## Ras-related protein RABE1d (RABE1D) in Arabidopsis thaliana

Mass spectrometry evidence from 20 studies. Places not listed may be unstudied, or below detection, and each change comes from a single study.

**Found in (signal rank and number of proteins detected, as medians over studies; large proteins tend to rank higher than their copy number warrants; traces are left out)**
  dry seed | #930 of 2800 (1 study)
  seedling | #1800 of 5000 (5 studies, 1100 to 3300)
  whole plant | #2000 of 4500 (4 studies, 1600 to 5200)
  leaf epidermis | #1900 of 3700 (1 study)
  root | #2700 of 6600 (5 studies, 1000 to 5300)
  shoot | #2400 of 5200 (4 studies, 970 to 2700)
  seed | #3500 of 7800 (1 study)

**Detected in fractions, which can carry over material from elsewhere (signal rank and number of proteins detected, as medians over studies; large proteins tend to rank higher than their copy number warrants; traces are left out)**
  cultured cells, clathrin-coated vesicles | #950 of 3400 (1 study)

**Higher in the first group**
  nitrogen starvation vs control with nitrogen, in atg5 knockout — Arabidopsis thaliana plants — quantified only in atg5 N starvation (n=4)
  nitrogen starvation vs control with nitrogen, in atg7 knockout — Arabidopsis thaliana plants — quantified only in atg7 N starvation (n=4)
  nitrogen starvation vs control with nitrogen, in atg8 nine-gene mutant — Arabidopsis thaliana plants — quantified only in atg8 N starvation (n=4)

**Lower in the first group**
  72 h white light vs 0 h (etiolated) — whole seedlings of Arabidopsis thaliana Col-0 grown 3 days in the dark — 1.6-fold (n=3)
  96 h white light vs 0 h (etiolated) — whole seedlings of Arabidopsis thaliana Col-0 grown 3 days in the dark — 1.6-fold (n=3)

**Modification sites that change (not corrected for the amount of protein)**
  K123 ubiquitination (K-ε-GG) (Q9LZD4): dexamethasone (10 µM, 6 h, VND7 induction) vs mock, in VND7-VP16-GR line — 10-day-old Arabidopsis thaliana seedlings — quantified only in VND7 DEX (n=4)
  K136 ubiquitination (K-ε-GG) (Q9LZD4): dexamethasone (10 µM, 6 h, VND7 induction) vs mock, in VND7-VP16-GR line — 10-day-old Arabidopsis thaliana seedlings — 1.6-fold higher (n=4)
  K175 ubiquitination (K-ε-GG) (Q9LZD4): dexamethasone (10 µM, 6 h, VND7 induction) vs mock, in VND7-VP16-GR line — 10-day-old Arabidopsis thaliana seedlings — 1.6-fold lower (n=4)